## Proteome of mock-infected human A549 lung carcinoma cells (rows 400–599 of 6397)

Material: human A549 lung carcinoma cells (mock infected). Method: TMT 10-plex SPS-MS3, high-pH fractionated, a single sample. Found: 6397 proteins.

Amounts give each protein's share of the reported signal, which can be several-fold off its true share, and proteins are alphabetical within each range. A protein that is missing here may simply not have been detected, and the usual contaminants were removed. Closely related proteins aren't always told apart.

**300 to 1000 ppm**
Symbol	Protein
ABCC2	ATP-binding cassette sub-family C member 2
ABCE1	ATP-binding cassette sub-family E member 1
ABCF1	ATP-binding cassette sub-family F member 1
ACIN1	Apoptotic chromatin condensation inducer in the nucleus
ACSL3	Fatty acid CoA ligase Acsl3
ACTC1	Actin, alpha cardiac muscle 1
ACTR3	Actin-related protein 3
ADSS2	Adenylosuccinate synthetase isozyme 2
AFG3L2	Mitochondrial inner membrane m-AAA protease component AFG3L2
AKAP13	A-kinase anchor protein 13
AKAP9	A-kinase anchor protein 9
ALDH2	Aldehyde dehydrogenase, mitochondrial
ANP32B	Acidic leucine-rich nuclear phosphoprotein 32 family member B
ANXA6	Annexin A6
AP3D1	AP-3 complex subunit delta-1
APEX1	DNA repair nuclease/redox regulator APEX1
ARHGDIA	Rho GDP-dissociation inhibitor 1
ARPC2	Actin-related protein 2/3 complex subunit 2
ASCC3	Activating signal cointegrator 1 complex subunit 3
ATP5F1C	ATP synthase F(1) complex subunit gamma, mitochondrial
ATP5PD	ATP synthase peripheral stalk subunit d, mitochondrial
ATXN2L	Ataxin-2-like protein
BCLAF1	Bcl-2-associated transcription factor 1
BLVRB	Flavin reductase (NADPH)
BOD1L1	Biorientation of chromosomes in cell division protein 1-like 1
BZW1	eIF5-mimic protein 2
CALD1	Caldesmon
CAPN1	Calpain-1 catalytic subunit
CBR1	Carbonyl reductase [NADPH] 1
CCAR1	Cell division cycle and apoptosis regulator protein 1
CCAR2	Cell cycle and apoptosis regulator protein 2
CD109	CD109 antigen
CDC42BPB	Serine/threonine-protein kinase MRCK beta
CDK1	Cyclin-dependent kinase 1
CENPF	Centromere protein F
CNTN1	Contactin-1
CORO1C	Coronin-1C
COTL1	Coactosin-like protein
CUL3	Cullin-3
DDX23	Probable ATP-dependent RNA helicase DDX23
DDX24	ATP-dependent RNA helicase DDX24
DDX6	Probable ATP-dependent RNA helicase DDX6
DHX36	ATP-dependent DNA/RNA helicase DHX36
DIAPH1	Protein diaphanous homolog 1
DIDO1	Death-inducer obliterator 1
DLD	Dihydrolipoyl dehydrogenase, mitochondrial
DNAJA1	DnaJ homolog subfamily A member 1
DNAJA2	DnaJ homolog subfamily A member 2
DNAJB1	DnaJ homolog subfamily B member 1
DNM1L	Dynamin-1-like protein
DPP3	Dipeptidyl peptidase 3
EEA1	Early endosome antigen 1
EGFR	Epidermal growth factor receptor
EHBP1	EH domain-binding protein 1
EIF2A	Eukaryotic translation initiation factor 2A
EIF2S3	Eukaryotic translation initiation factor 2 subunit 3
EIF3M	Eukaryotic translation initiation factor 3 subunit M
EIF5	Eukaryotic translation initiation factor 5
EPHX1	Epoxide hydrolase 1
ETF1	Eukaryotic peptide chain release factor subunit 1
FAM120A	Constitutive coactivator of PPAR-gamma-like protein 1
FH	Fumarate hydratase, mitochondrial
FTSJ3	pre-rRNA 2'-O-ribose RNA methyltransferase FTSJ3
G3BP1	Ras GTPase-activating protein-binding protein 1
GCLC	Glutamate--cysteine ligase catalytic subunit
GLG1	Golgi apparatus protein 1
GLRX3	Glutaredoxin-3
GLUD1	Glutamate dehydrogenase 1, mitochondrial
GPD2	Glycerol-3-phosphate dehydrogenase, mitochondrial
GSTO1	Glutathione S-transferase omega-1
GTF3C1	General transcription factor 3C polypeptide 1
HARS1	Histidine--tRNA ligase, cytoplasmic
HKDC1	Hexokinase HKDC1
HNRNPA3	Heterogeneous nuclear ribonucleoprotein A3
HNRNPR	Heterogeneous nuclear ribonucleoprotein R
HYOU1	Hypoxia up-regulated protein 1
IGF2R	Cation-independent mannose-6-phosphate receptor
INF2	Inverted formin-2
IPO4	Importin-4
ITGAV	Integrin alpha-V
JUP	Junction plakoglobin
KIF11	Kinesin-like protein KIF11
KIF4A	Chromosome-associated kinesin KIF4A
LAMA5	Laminin subunit alpha-5
LARP1	La-related protein 1
LGALS1	Galectin-1
LMNB1	Lamin-B1
LMO7	LIM domain only protein 7
LRRFIP1	Leucine-rich repeat flightless-interacting protein 1
MCM4	DNA replication licensing factor MCM4
MTDH	Protein LYRIC
MTUS1	Microtubule-associated tumor suppressor 1
MYO1E	Unconventional myosin-Ie
NAMPT	Nicotinamide phosphoribosyltransferase
NAP1L4	Nucleosome assembly protein 1-like 4
NCAPG	Condensin complex subunit 3
NCKAP1	Nck-associated protein 1
NLN	Neurolysin, mitochondrial
NMT1	Glycylpeptide N-tetradecanoyltransferase 1
NOP58	Nucleolar protein 58
NRDC	Nardilysin
NSF	Vesicle-fusing ATPase
NUCB1	Nucleobindin-1
NUP155	Nuclear pore complex protein Nup155
NUP98	Nuclear pore complex protein Nup98-Nup96
OGDH	2-oxoglutarate dehydrogenase complex component E1
OPA1	Dynamin-like GTPase OPA1, mitochondrial
PAK2	Serine/threonine-protein kinase PAK 2
PARK7	Parkinson disease protein 7
PARP4	Protein mono-ADP-ribosyltransferase PARP4
PCM1	Pericentriolar material 1 protein
PDCD5	Programmed cell death protein 5
PDLIM5	PDZ and LIM domain protein 5
PFAS	Phosphoribosylformylglycinamidine synthase
PHB1	Prohibitin 1
PNN	Pinin
POLR1A	DNA-directed RNA polymerase I subunit RPA1
PPP1R12A	Protein phosphatase 1 regulatory subunit 12A
PRDX5	Peroxiredoxin-5, mitochondrial
PRMT5	Protein arginine N-methyltransferase 5
PRPF6	Pre-mRNA-processing factor 6
PSIP1	PC4 and SFRS1-interacting protein
PSMA1	Proteasome subunit alpha type-1
PSMA7	Proteasome subunit alpha type-7
PSMC4	26S proteasome regulatory subunit 6B
PSMD13	26S proteasome non-ATPase regulatory subunit 13
PSMD6	26S proteasome non-ATPase regulatory subunit 6
PSME1	Proteasome activator complex subunit 1
PSME3	Proteasome activator complex subunit 3
QARS1	Glutamine--tRNA ligase
RAB1A	Ras-related protein Rab-1A
RAB3GAP2	Rab3 GTPase-activating protein non-catalytic subunit
RAD50	DNA repair protein RAD50
RBM28	RNA-binding protein 28
RHOA	Transforming protein RhoA
RIF1	Telomere-associated protein RIF1
RNH1	Ribonuclease inhibitor
RNPEP	Aminopeptidase B
RPA1	Replication protein A 70 kDa DNA-binding subunit
RPL10	Large ribosomal subunit protein uL16
RPL14	Large ribosomal subunit protein eL14
RPL21	Large ribosomal subunit protein eL21
RPL23	Large ribosomal subunit protein uL14
RPL24	Large ribosomal subunit protein eL24
RPL28	Large ribosomal subunit protein eL28
RPL34	Large ribosomal subunit protein eL34
RPS11	Small ribosomal subunit protein uS17
RPS12	Small ribosomal subunit protein eS12
RPS13	Small ribosomal subunit protein uS15
RPS24	Small ribosomal subunit protein eS24
RPS25	Small ribosomal subunit protein eS25
RSL1D1	Ribosomal L1 domain-containing protein 1
S100A4	Protein S100-A4
SART3	Spliceosome associated factor 3, U4/U6 recycling protein
SEC23A	Protein transport protein Sec23A
SEPTIN7	Septin-7
SERPINB1	Leukocyte elastase inhibitor
SERPINH1	Serpin H1
SET	Protein SET
SF3A1	Splicing factor 3A subunit 1
SFN	14-3-3 protein sigma
SHMT2	Serine hydroxymethyltransferase, mitochondrial
SHTN1	Shootin-1
SKIC3	Superkiller complex protein 3
SLC12A2	Solute carrier family 12 member 2
SLC25A13	Electrogenic aspartate/glutamate antiporter SLC25A13, mitochondrial
SLC25A3	Solute carrier family 25 member 3
SLK	STE20-like serine/threonine-protein kinase
SNRNP70	U1 small nuclear ribonucleoprotein 70 kDa
SRP68	Signal recognition particle subunit SRP68
SRP72	Signal recognition particle subunit SRP72
SRPK1	SRSF protein kinase 1
ST13	Hsc70-interacting protein
STRAP	Serine-threonine kinase receptor-associated protein
SUB1	Activated RNA polymerase II transcriptional coactivator p15
TCEA1	Transcription elongation factor A protein 1
TES	Testin
TSR1	Pre-rRNA-processing protein TSR1 homolog
TUBB	Tubulin beta chain
UACA	Uveal autoantigen with coiled-coil domains and ankyrin repeats
UBA6	Ubiquitin-like modifier-activating enzyme 6
UBE2O	(E3-independent) E2 ubiquitin-conjugating enzyme
UBTF	Nucleolar transcription factor 1
UGGT1	UDP-glucose:glycoprotein glucosyltransferase 1
USO1	General vesicular transport factor p115
USP14	Ubiquitin carboxyl-terminal hydrolase 14
USP24	Ubiquitin carboxyl-terminal hydrolase 24
USP5	Ubiquitin carboxyl-terminal hydrolase 5
UTP14A	U3 small nucleolar RNA-associated protein 14 homolog A
UTRN	Utrophin
VAPA	Vesicle-associated membrane protein-associated protein A
VBP1	Prefoldin subunit 3
VDAC2	Non-selective voltage-gated ion channel VDAC2
VPS35	Vacuolar protein sorting-associated protein 35
WARS1	Tryptophan--tRNA ligase, cytoplasmic
WDHD1	WD repeat and HMG-box DNA-binding protein 1
XPO5	Exportin-5
YLPM1	YLP motif-containing protein 1
ZC3H15	Zinc finger CCCH domain-containing protein 15
ZNF638	Zinc finger protein 638